# Nitrate reductase (quinone) (narG), Pseudomonas aeruginosa

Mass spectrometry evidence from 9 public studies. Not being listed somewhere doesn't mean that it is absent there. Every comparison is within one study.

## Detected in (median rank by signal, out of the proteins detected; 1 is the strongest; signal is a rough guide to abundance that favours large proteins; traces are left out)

* cultured cells (Pseudomonas aeruginosa with Pseudomonas phage WCHPA-P1) | rank 92 of 3400 (1 study)
* cultured cells | rank 740 of 3000 (6 studies, 8 to 2000)
* pellicle biofilm | rank 720 of 1800 (1 study)
* cultured cells (Pseudomonas aeruginosa with Pseudomonas phage phiKZ) | rank 1400 of 3300 (1 study)

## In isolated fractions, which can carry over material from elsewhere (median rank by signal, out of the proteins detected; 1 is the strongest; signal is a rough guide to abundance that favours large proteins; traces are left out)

* cultured cells, extracellular vesicles | rank 420 of 1800 (1 study)

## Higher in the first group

* Pseudomonas aeruginosa clinical isolate LESB58 grown in cation-adjusted Mueller-Hinton broth; carbenicillin (4 h) vs untreated 4 h control: 4.3-fold (n=4)

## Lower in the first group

* Pseudomonas aeruginosa cells grown in culture; phiKZ infection (5 min) vs uninfected, without Juk: 2-fold (n=3)